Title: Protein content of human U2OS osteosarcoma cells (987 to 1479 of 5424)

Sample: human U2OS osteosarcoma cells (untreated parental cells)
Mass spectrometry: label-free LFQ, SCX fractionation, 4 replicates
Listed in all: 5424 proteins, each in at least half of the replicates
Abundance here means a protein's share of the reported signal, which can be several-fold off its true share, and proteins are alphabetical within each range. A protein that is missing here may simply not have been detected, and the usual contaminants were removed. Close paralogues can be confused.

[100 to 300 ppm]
ACAA2 (3-ketoacyl-CoA thiolase, mitochondrial); ACACA (Acetyl-CoA carboxylase 1); ACAT2 (Acetyl-CoA acetyltransferase, cytosolic); ACO1 (Cytoplasmic aconitate hydratase); ACOX1 (Peroxisomal acyl-coenzyme A oxidase 1); ACSL3 (Fatty acid CoA ligase Acsl3); ACTR2 (Actin-related protein 2); ADAR (Double-stranded RNA-specific adenosine deaminase); AHCYL1 (S-adenosylhomocysteine hydrolase-like protein 1); AIFM1 (Apoptosis-inducing factor 1, mitochondrial); AIMP1 (Aminoacyl tRNA synthase complex-interacting multifunctional protein 1); AKR1A1 (Aldo-keto reductase family 1 member A1); ALDH1B1 (Aldehyde dehydrogenase X, mitochondrial).
ANLN (Anillin); ANP32E (Acidic leucine-rich nuclear phosphoprotein 32 family member E); ANXA4 (Annexin A4); AP3B1 (AP-3 complex subunit beta-1); API5 (Apoptosis inhibitor 5); ARFGAP1 (ADP-ribosylation factor GTPase-activating protein 1); ARHGAP1 (Rho GTPase-activating protein 1); ARPC4 (Actin-related protein 2/3 complex subunit 4); ATAD2 (ATPase family AAA domain-containing protein 2); ATG3 (Ubiquitin-like-conjugating enzyme ATG3); ATP5F1C (ATP synthase F(1) complex subunit gamma, mitochondrial); ATP5F1D (ATP synthase F(1) complex subunit delta, mitochondrial); ATP5PB (ATP synthase peripheral stalk subunit b, mitochondrial).
ATP6V1B2 (V-type proton ATPase subunit B, brain isoform); ATP6V1C1 (V-type proton ATPase subunit C 1); ATP6V1G1 (V-type proton ATPase subunit G 1); ATXN10 (Ataxin-10); BAZ1B (Tyrosine-protein kinase BAZ1B); BCAT1 (Branched-chain-amino-acid aminotransferase, cytosolic); BLVRB (Flavin reductase (NADPH)); CALB2 (Calretinin); CAPG (Macrophage-capping protein); CAPZA2 (F-actin-capping protein subunit alpha-2); CAST (Calpastatin); CCDC124 (Coiled-coil domain-containing protein 124); CD44 (CD44 antigen).
CD9 (CD9 antigen); CDK2 (Cyclin-dependent kinase 2); CEBPZ (CCAAT/enhancer-binding protein zeta); CEP43 (Centrosomal protein 43); CHMP5 (Charged multivesicular body protein 5); CKB (Creatine kinase B-type); CLIP1 (CAP-Gly domain-containing linker protein 1); CLUH (Clustered mitochondria protein homolog); CNOT1 (CCR4-NOT transcription complex subunit 1); COPE (Coatomer subunit epsilon); COPS3 (COP9 signalosome complex subunit 3); COPS4 (COP9 signalosome complex subunit 4); COPZ1 (Coatomer subunit zeta-1).
COX20 (Cytochrome c oxidase assembly protein COX20, mitochondrial); CPSF6 (Cleavage and polyadenylation specificity factor subunit 6); CPSF7 (Cleavage and polyadenylation specificity factor subunit 7); CSNK2A1/CSNK2A3 (Casein kinase II subunit alpha); CTSB (Cathepsin B); CTSD (Cathepsin D); CUL4B (Cullin-4B); CYB5B (Cytochrome b5 type B); CYFIP1 (Cytoplasmic FMR1-interacting protein 1); DBNL (Drebrin-like protein); DCTN3 (Dynactin subunit 3); DDX24 (ATP-dependent RNA helicase DDX24); DHX30 (ATP-dependent RNA helicase DHX30).
DHX8 (ATP-dependent RNA helicase DHX8); DNAJC8 (DnaJ homolog subfamily C member 8); DTYMK (Thymidylate kinase); DYNC1LI1 (Cytoplasmic dynein 1 light intermediate chain 1); ECI1 (Enoyl-CoA delta isomerase 1, mitochondrial); EDC4 (Enhancer of mRNA-decapping protein 4); EIF1AX/EIF1AY (Eukaryotic translation initiation factor 1A, X-chromosomal); EIF2AK2 (Interferon-induced, double-stranded RNA-activated protein kinase); EIF2B5 (Translation initiation factor eIF2B subunit epsilon); EIF3K (Eukaryotic translation initiation factor 3 subunit K); EIF4A2 (Eukaryotic initiation factor 4A-II); EPHA2 (Ephrin type-A receptor 2); ERLIN1 (Erlin-1).
ERLIN2 (Erlin-2); EXOSC7 (Exosome complex component RRP42); FAM120A (Constitutive coactivator of PPAR-gamma-like protein 1); FDPS (Farnesyl pyrophosphate synthase); FDXR (NADPH:adrenodoxin oxidoreductase, mitochondrial); GALE (UDP-glucose 4-epimerase); GET3 (ATPase GET3); GNB1 (Guanine nucleotide-binding protein G(I)/G(S)/G(T) subunit beta-1); GNG5 (Guanine nucleotide-binding protein G(I)/G(S)/G(O) subunit gamma-5); GTF2E1 (General transcription factor IIE subunit 1); GTPBP4 (GTP-binding protein 4); HDAC2 (Histone deacetylase 2); HEBP1 (Heme-binding protein 1).
HIGD1A (HIG1 domain family member 1A, mitochondrial); HNRNPUL1 (Heterogeneous nuclear ribonucleoprotein U-like protein 1); HNRNPUL2 (Heterogeneous nuclear ribonucleoprotein U-like protein 2); HPRT1 (Hypoxanthine-guanine phosphoribosyltransferase); IARS2 (Isoleucine--tRNA ligase, mitochondrial); IKBIP (Inhibitor of nuclear factor kappa-B kinase-interacting protein); IST1 (IST1 homolog); KIF2A (Kinesin-like protein KIF2A); KIF2C (Kinesin-like protein KIF2C); KLC1 (Kinesin light chain 1); LAMC1 (Laminin subunit gamma-1); LAMP1 (Lysosome-associated membrane glycoprotein 1); LAP3 (Cytosol aminopeptidase).
LETM1 (Mitochondrial proton/calcium exchanger protein); LMAN2 (Vesicular integral-membrane protein VIP36); LONP1 (Lon protease homolog, mitochondrial); M6PR (Cation-dependent mannose-6-phosphate receptor); MAGEB2 (Melanoma-associated antigen B2); MRTO4 (mRNA turnover protein 4 homolog); MTA2 (Metastasis-associated protein MTA2); MTDH (Protein LYRIC); MTHFD2 (Bifunctional methylenetetrahydrofolate dehydrogenase/cyclohydrolase, mitochondrial); MYBBP1A (Myb-binding protein 1A); NAA10 (N-alpha-acetyltransferase 10); NCKAP1 (Nck-associated protein 1); NCOA2 (Nuclear receptor coactivator 2).
NPM3 (Nucleoplasmin-3); NRBP1 (Nuclear receptor-binding protein); NUDT21 (Cleavage and polyadenylation specificity factor subunit 5); NUP214 (Nuclear pore complex protein Nup214); NUP98 (Nuclear pore complex protein Nup98-Nup96); OGFR (Opioid growth factor receptor); OPA1 (Dynamin-like GTPase OPA1, mitochondrial); OTUB1 (Ubiquitin thioesterase OTUB1); OXCT1 (Succinyl-CoA:3-ketoacid coenzyme A transferase 1, mitochondrial); P4HA1 (Prolyl 4-hydroxylase subunit alpha-1); PACSIN2 (Protein kinase C and casein kinase substrate in neurons protein 2); PAFAH1B1 (Platelet-activating factor acetylhydrolase IB subunit beta); PAPSS1 (Bifunctional 3'-phosphoadenosine 5'-phosphosulfate synthase 1).
PDHA1 (Pyruvate dehydrogenase E1 component subunit alpha, somatic form, mitochondrial); PDLIM7 (PDZ and LIM domain protein 7); PEPD (Xaa-Pro dipeptidase); PGAM5 (Serine/threonine-protein phosphatase PGAM5, mitochondrial); PGM1 (Phosphoglucomutase-1); PLXNB2 (Plexin-B2); POLD1 (DNA polymerase delta catalytic subunit); POLDIP3 (Polymerase delta-interacting protein 3); POLR1C (DNA-directed RNA polymerases I and III subunit RPAC1); POLR2H (DNA-directed RNA polymerases I, II, and III subunit RPABC3); POR (NADPH--cytochrome P450 reductase); PPAT (Amidophosphoribosyltransferase); PPFIBP1 (Liprin-beta-1).
PPP1R13L (RelA-associated inhibitor); PPP1R7 (Protein phosphatase 1 regulatory subunit 7); PPP1R9A (Neurabin-1); PPP2R1B (Serine/threonine-protein phosphatase 2A 65 kDa regulatory subunit A beta isoform); PPP3CA (Protein phosphatase 3 catalytic subunit alpha); PPP5C (Serine/threonine-protein phosphatase 5); PRKAR2A (cAMP-dependent protein kinase type II-alpha regulatory subunit); PRPF40A (Pre-mRNA-processing factor 40 homolog A); PRRC2A (Protein PRRC2A); PSMB2 (Proteasome subunit beta type-2); PSMB3 (Proteasome subunit beta type-3); PSMB4 (Proteasome subunit beta type-4); QDPR (Dihydropteridine reductase).
RAB14 (Ras-related protein Rab-14); RAB18 (Ras-related protein Rab-18); RAB2A (Ras-related protein Rab-2A); RAD23A (UV excision repair protein RAD23 homolog A); RAD50 (DNA repair protein RAD50); RAP1B/RAP1BL (Ras-related protein Rap-1b); RCC2 (Protein RCC2); RFC5 (Replication factor C subunit 5); RLIG1 (RNA ligase 1); ROCK2 (Rho-associated protein kinase 2); RRS1 (Ribosome biogenesis regulatory protein homolog); SAFB2 (Scaffold attachment factor B2); SCRIB (Protein scribble homolog).
SCRN1 (Secernin-1); SDHA (Succinate dehydrogenase [ubiquinone] flavoprotein subunit, mitochondrial); SEC61B (Protein transport protein Sec61 subunit beta); SEPHS1 (Selenide, water dikinase 1); SLC33A1 (Acetyl-coenzyme A transporter 1); SMARCC1 (SWI/SNF complex subunit SMARCC1); SMS (Spermine synthase); SMU1 (WD40 repeat-containing protein SMU1); SNAP23 (Synaptosomal-associated protein 23); SP100 (Nuclear autoantigen Sp-100); SRP54 (Signal recognition particle subunit SRP54); SRPRA (Signal recognition particle receptor subunit alpha); SSR1 (Translocon-associated protein subunit alpha).
STAU1 (Double-stranded RNA-binding protein Staufen homolog 1); TBL3 (Transducin beta-like protein 3); TCERG1 (Transcription elongation regulator 1); TFG (Protein TFG); THUMPD1 (THUMP domain-containing protein 1); TKFC (Triokinase/FMN cyclase); TMOD3 (Tropomodulin-3); TOMM34 (Mitochondrial import receptor subunit TOM34); TPP2 (Tripeptidyl-peptidase 2); TRIP13 (Pachytene checkpoint protein 2 homolog); TSPYL5 (Testis-specific Y-encoded-like protein 5); TXNL1 (Thioredoxin-like protein 1); UBAP2 (Ubiquitin-associated protein 2).
UFD1 (Ubiquitin recognition factor in ER-associated degradation protein 1); UGDH (UDP-glucose 6-dehydrogenase); UMPS (Uridine 5'-monophosphate synthase); USP15 (Ubiquitin carboxyl-terminal hydrolase 15); UTRN (Utrophin); VAPB (Vesicle-associated membrane protein-associated protein B/C); VPS26A (Vacuolar protein sorting-associated protein 26A); WDR12 (Ribosome biogenesis protein WDR12); XPNPEP1 (Xaa-Pro aminopeptidase 1); XPO7 (Exportin-7); XRN2 (5'-3' exoribonuclease 2); YKT6 (Synaptobrevin homolog YKT6); YLPM1 (YLP motif-containing protein 1).
ZC3H15 (Zinc finger CCCH domain-containing protein 15); ZMPSTE24 (CAAX prenyl protease 1 homolog).

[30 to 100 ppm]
ABCD3 (ATP-binding cassette sub-family D member 3); ABCF3 (ATP-binding cassette sub-family F member 3); ABHD14B (Putative protein-lysine deacylase ABHD14B); ACAD9 (Complex I assembly factor ACAD9, mitochondrial); ACBD3 (Golgi resident protein GCP60); ADK (Adenosine kinase); ADSS2 (Adenylosuccinate synthetase isozyme 2); AHCTF1 (Protein ELYS); AKAP8 (A-kinase anchor protein 8); AMPD2 (AMP deaminase 2); ANKHD1 (Ankyrin repeat and KH domain-containing protein 1); ANKLE2 (Ankyrin repeat and LEM domain-containing protein 2); AP2M1 (AP-2 complex subunit mu); ARF5 (ADP-ribosylation factor 5); ARPC1B (Actin-related protein 2/3 complex subunit 1B); ASPSCR1 (Tether containing UBX domain for GLUT4); ATAD3A (ATPase family AAA domain-containing protein 3A); ATL3 (Atlastin-3); ATP5ME (ATP synthase F(0) complex subunit e, mitochondrial); ATP5MF (ATP synthase F(0) complex subunit f, mitochondrial); ATP5MG (ATP synthase F(0) complex subunit g, mitochondrial); BAG3 (BAG family molecular chaperone regulator 3); BAG6 (Large proline-rich protein BAG6); BAIAP2 (BAR/IMD domain-containing adapter protein 2); BAX (Apoptosis regulator BAX).
BCAS2 (Pre-mRNA-splicing factor SPF27); BIRC6 (Dual E2 ubiquitin-conjugating enzyme/E3 ubiquitin-protein ligase BIRC6); BSG (Basigin); BYSL (Bystin); C12orf57 (Protein C10); CAT (Catalase); CCAR1 (Cell division cycle and apoptosis regulator protein 1); CCDC47 (PAT complex subunit CCDC47); CCDC6 (Coiled-coil domain-containing protein 6); CDK6 (Cyclin-dependent kinase 6); CHLSN (Protein cholesin); CHRAC1 (Chromatin accessibility complex protein 1); CIP2A (Protein CIP2A); CLASP2 (CLIP-associating protein 2); CLINT1 (Clathrin interactor 1); CLNS1A (Methylosome subunit pICln); CLU (Clusterin); CMTM6 (CKLF-like MARVEL transmembrane domain-containing protein 6); CNP (2',3'-cyclic-nucleotide 3'-phosphodiesterase); COA3 (Cytochrome c oxidase assembly factor 3 homolog, mitochondrial); CORO7 (Coronin-7); COX5A (Cytochrome c oxidase subunit 5A, mitochondrial); CPNE3 (Copine-3); CPSF1 (Cleavage and polyadenylation specificity factor subunit 1); CRK (Adapter molecule crk).
CROCC (Rootletin); CSNK2A2 (Casein kinase II subunit alpha'); CSTF3 (Cleavage stimulation factor subunit 3); CTBP2 (C-terminal-binding protein 2); CUL2 (Cullin-2); DAP3 (Small ribosomal subunit protein mS29); DCPS (m7GpppX diphosphatase); DCTN4 (Dynactin subunit 4); DCTPP1 (dCTP pyrophosphatase 1); DDT/DDTL (D-dopachrome decarboxylase); DDX23 (Probable ATP-dependent RNA helicase DDX23); DHX16 (Pre-mRNA-splicing factor ATP-dependent RNA helicase DHX16); DIDO1 (Death-inducer obliterator 1); DNAJB11 (DnaJ homolog subfamily B member 11); DNAJC13 (DnaJ homolog subfamily C member 13); DNM1 (Dynamin-1); DNM2 (Dynamin-2); DPF2 (Zinc finger protein ubi-d4); DR1 (Protein Dr1); DSP (Desmoplakin); DYNC1LI2 (Cytoplasmic dynein 1 light intermediate chain 2); ECHS1 (Enoyl-CoA hydratase, mitochondrial); ECPAS (Proteasome adapter and scaffold protein ECM29); EEA1 (Early endosome antigen 1); EEF1E1 (Eukaryotic translation elongation factor 1 epsilon-1).
EIF2B1 (Translation initiation factor eIF2B subunit alpha); EIF2B2 (Translation initiation factor eIF2B subunit beta); EIF2B4 (Translation initiation factor eIF2B subunit delta); EIF4E (Eukaryotic translation initiation factor 4E); EPS15L1 (Epidermal growth factor receptor substrate 15-like 1); ESD (S-formylglutathione hydrolase); FAM114A1 (Protein NOXP20); FAM136A (Protein FAM136A); FANCI (Fanconi anemia group I protein); FDFT1 (Squalene synthase); FKBP10 (Peptidyl-prolyl cis-trans isomerase FKBP10); FTO (Alpha-ketoglutarate-dependent dioxygenase FTO); FUBP3 (Far upstream element-binding protein 3); GBF1 (Golgi-specific brefeldin A-resistance guanine nucleotide exchange factor 1); GCC2 (GRIP and coiled-coil domain-containing protein 2); GGCT (Gamma-glutamylcyclotransferase); GIPC1 (PDZ domain-containing protein GIPC1); GLOD4 (Glyoxalase domain-containing protein 4); GNAI2 (Guanine nucleotide-binding protein G(i) subunit alpha-2); GNAS (Guanine nucleotide-binding protein G(s) subunit alpha isoforms short); GNG12 (Guanine nucleotide-binding protein G(I)/G(S)/G(O) subunit gamma-12); GNL3 (Guanine nucleotide-binding protein-like 3); GORASP2 (Golgi reassembly-stacking protein 2); GPD2 (Glycerol-3-phosphate dehydrogenase, mitochondrial); GPX8 (Probable glutathione peroxidase 8).
GRB2 (Growth factor receptor-bound protein 2); GRHPR (Glyoxylate reductase/hydroxypyruvate reductase); GRIPAP1 (GRIP1-associated protein 1); GRPEL1 (GrpE protein homolog 1, mitochondrial); GSN (Gelsolin); GTF2F1 (General transcription factor IIF subunit 1); HACD3 (Very-long-chain (3R)-3-hydroxyacyl-CoA dehydratase 3); HDGFL2 (Hepatoma-derived growth factor-related protein 2); HGS (Hepatocyte growth factor-regulated tyrosine kinase substrate); HIP1R (Huntingtin-interacting protein 1-related protein); HMGB3 (High mobility group protein B3); HSDL2 (Hydroxysteroid dehydrogenase-like protein 2); HTATSF1 (17S U2 SnRNP complex component HTATSF1); IDH3A (Isocitrate dehydrogenase [NAD] subunit alpha, mitochondrial); IGBP1 (Immunoglobulin-binding protein 1); IGF2R (Cation-independent mannose-6-phosphate receptor); IK (Protein Red); INF2 (Inverted formin-2); IRGQ (Immunity-related GTPase family Q protein); ITPA (Inosine triphosphate pyrophosphatase); KPNA3 (Importin subunit alpha-4); KPNA4 (Importin subunit alpha-3); LARP4 (La-related protein 4); LMAN1 (Protein ERGIC-53); LRRC42 (Leucine-rich repeat-containing protein 42).
LSM2 (U6 snRNA-associated Sm-like protein LSm2); LUC7L (Putative RNA-binding protein Luc7-like 1); LUZP1 (Leucine zipper protein 1); MANF (Mesencephalic astrocyte-derived neurotrophic factor); MAP1A (Microtubule-associated protein 1A); MAP7D1 (MAP7 domain-containing protein 1); MAPK3 (Mitogen-activated protein kinase 3); ME2 (NAD-dependent malic enzyme, mitochondrial); MESD (LRP chaperone MESD); MIF (Macrophage migration inhibitory factor); MISP (Mitotic interactor and substrate of PLK1); MLEC (Malectin); MMS19 (MMS19 nucleotide excision repair protein homolog); MOV10 (Helicase MOV-10); MPST (3-mercaptopyruvate sulfurtransferase); MRE11 (Double-strand break repair protein MRE11); MRPS27 (Small ribosomal subunit protein mS27); MYG1 (MYG1 exonuclease); MYO1B (Unconventional myosin-Ib); NAA50 (N-alpha-acetyltransferase 50); NAGK (N-acetyl-D-glucosamine kinase); NAPA (Alpha-soluble NSF attachment protein); NDUFAF2 (NADH dehydrogenase [ubiquinone] 1 alpha subcomplex assembly factor 2); NDUFS3 (NADH dehydrogenase [ubiquinone] iron-sulfur protein 3, mitochondrial); NEMF (Ribosome quality control complex subunit NEMF).
NFKB2 (Nuclear factor NF-kappa-B p100 subunit); NIBAN2 (Protein Niban 2); NOC3L (Nucleolar complex protein 3 homolog); NOL11 (Nucleolar protein 11); NOL6 (Nucleolar protein 6); NRDC (Nardilysin); NUCB2 (Nucleobindin-2); NUCKS1 (Nuclear ubiquitous casein and cyclin-dependent kinase substrate 1); NUDCD1 (NudC domain-containing protein 1); NUDT1 (Oxidized purine nucleoside triphosphate hydrolase); NUDT5 (ADP-sugar pyrophosphatase); NUF2 (Kinetochore protein Nuf2); NUP107 (Nuclear pore complex protein Nup107); NUP133 (Nuclear pore complex protein Nup133); NUP155 (Nuclear pore complex protein Nup155); NUP62 (Nuclear pore glycoprotein p62); NUP85 (Nuclear pore complex protein Nup85); OGDH (2-oxoglutarate dehydrogenase complex component E1); OGT (UDP-N-acetylglucosamine--peptide N-acetylglucosaminyltransferase 110 kDa subunit); OSBP (Oxysterol-binding protein 1); PAFAH1B2 (Platelet-activating factor acetylhydrolase IB subunit alpha2); PAIP1 (Polyadenylate-binding protein-interacting protein 1); PAPSS2 (Bifunctional 3'-phosphoadenosine 5'-phosphosulfate synthase 2); PCBD1 (Pterin-4-alpha-carbinolamine dehydratase); PCMT1 (Protein-L-isoaspartate(D-aspartate) O-methyltransferase).
PDCL3 (Phosducin-like protein 3); PES1 (Pescadillo homolog); PFDN6 (Prefoldin subunit 6); PGRMC2 (Membrane-associated progesterone receptor component 2); PKP2 (Plakophilin-2); PMM2 (Phosphomannomutase 2); POLE3 (DNA polymerase epsilon subunit 3); POLR1E (DNA-directed RNA polymerase I subunit RPA49); POLR2A (DNA-directed RNA polymerase II subunit RPB1); POLR2C (DNA-directed RNA polymerase II subunit RPB3); PPID (Peptidyl-prolyl cis-trans isomerase D); PPIF (Peptidyl-prolyl cis-trans isomerase F, mitochondrial); PPP1R12A (Protein phosphatase 1 regulatory subunit 12A); PPP2CA (Serine/threonine-protein phosphatase 2A catalytic subunit alpha isoform); PPP2R2A (Serine/threonine-protein phosphatase 2A 55 kDa regulatory subunit B alpha isoform); PPP4C (Serine/threonine-protein phosphatase 4 catalytic subunit); PPP6R3 (Serine/threonine-protein phosphatase 6 regulatory subunit 3); PPWD1 (Peptidylprolyl isomerase domain and WD repeat-containing protein 1); PREP (Prolyl endopeptidase); PRIM2 (DNA primase large subunit); PRKCA (Protein kinase C alpha type); PRPF3 (U4/U6 small nuclear ribonucleoprotein Prp3); PRPF31 (U4/U6 small nuclear ribonucleoprotein Prp31); PSAT1 (Phosphoserine aminotransferase); PSMB6 (Proteasome subunit beta type-6).
PSMD8 (26S proteasome non-ATPase regulatory subunit 8); PSPC1 (Paraspeckle component 1); PSPH (Phosphoserine phosphatase); PTRHD1 (Putative peptidyl-tRNA hydrolase PTRHD1); PWP2 (Periodic tryptophan protein 2 homolog); PYM1 (Partner of Y14 and mago); QTRT1 (Queuine tRNA-ribosyltransferase catalytic subunit 1); RAB34 (Ras-related protein Rab-34); RABEP1 (Rab GTPase-binding effector protein 1); RAP1GDS1 (Rap1 GTPase-GDP dissociation stimulator 1); RBM10 (RNA-binding protein 10); RBM12 (RNA-binding protein 12); RBM15 (RNA-binding protein 15); RBM22 (Pre-mRNA-splicing factor RBM22); RBM28 (RNA-binding protein 28); RBM4 (RNA-binding protein 4); RFC1 (Replication factor C subunit 1); RIF1 (Telomere-associated protein RIF1); RPAP3 (RNA polymerase II-associated protein 3); RPL36A (Large ribosomal subunit protein eL42); RPL37A (Large ribosomal subunit protein eL43); RPRD1B (Regulation of nuclear pre-mRNA domain-containing protein 1B); RRM2B (Ribonucleoside-diphosphate reductase subunit M2 B); RRP1B (Ribosomal RNA processing protein 1 homolog B); S100A13 (Protein S100-A13).
S100A16 (Protein S100-A16); S100A2 (Protein S100-A2); SART3 (Spliceosome associated factor 3, U4/U6 recycling protein); SEC11A (Signal peptidase complex catalytic subunit SEC11A); SFXN3 (Sideroflexin-3); SH3BGRL3 (SH3 domain-binding glutamic acid-rich-like protein 3); SH3GL1 (Endophilin-A2); SKIC8 (Superkiller complex protein 8); SLC16A1 (Monocarboxylate transporter 1); SLIRP (SRA stem-loop-interacting RNA-binding protein, mitochondrial); SMAP (Small acidic protein); SMARCD2 (SWI/SNF-related matrix-associated actin-dependent regulator of chromatin subfamily D member 2); SMTN (Smoothelin); SNRPF (Small nuclear ribonucleoprotein F); SNX1 (Sorting nexin-1); SNX12 (Sorting nexin-12); SNX5 (Sorting nexin-5); SNX6 (Sorting nexin-6); SPARC (SPARC); SPATS2L (SPATS2-like protein); SQSTM1 (Sequestosome-1); SRM (Spermidine synthase); SRSF10 (Serine/arginine-rich splicing factor 10); STAT3 (Signal transducer and activator of transcription 3); SYMPK (Symplekin).
TACC3 (Transforming acidic coiled-coil-containing protein 3); TATDN1 (Deoxyribonuclease TATDN1); TAX1BP3 (Tax1-binding protein 3); TBCD (Tubulin-specific chaperone D); TFAM (Transcription factor A, mitochondrial); TIGAR (Fructose-2,6-bisphosphatase TIGAR); TIMM50 (Mitochondrial import inner membrane translocase subunit TIM50); TJP2 (Tight junction protein 2); TMA7 (Translation machinery-associated protein 7); TMEM43 (Transmembrane protein 43); TNS1 (Tensin-1); TOMM40 (Mitochondrial import receptor subunit TOM40 homolog); TOMM6 (Mitochondrial import receptor subunit TOM6 homolog); TPD52 (Tumor protein D52); TPX2 (Targeting protein for Xklp2); TRMT1 (tRNA (guanine(26)-N(2))-dimethyltransferase); TRMT10C (tRNA methyltransferase 10 homolog C); TRMT112 (Multifunctional methyltransferase subunit TRM112-like protein); TTC1 (Tetratricopeptide repeat protein 1); U2SURP (U2 snRNP-associated SURP motif-containing protein); UBA6 (Ubiquitin-like modifier-activating enzyme 6); UBE2O ((E3-independent) E2 ubiquitin-conjugating enzyme); UBXN1 (UBX domain-containing protein 1); USP39 (Ubiquitin carboxyl-terminal hydrolase 39); UTP14A (U3 small nucleolar RNA-associated protein 14 homolog A).
UTP6 (U3 small nucleolar RNA-associated protein 6 homolog); VAMP3 (Vesicle-associated membrane protein 3); WAPL (Wings apart-like protein homolog); WDR3 (WD repeat-containing protein 3); WNK1 (Serine/threonine-protein kinase WNK1); XPOT (Exportin-T); ZC3H11A (Zinc finger CCCH domain-containing protein 11A); ZNF207 (BUB3-interacting and GLEBS motif-containing protein ZNF207).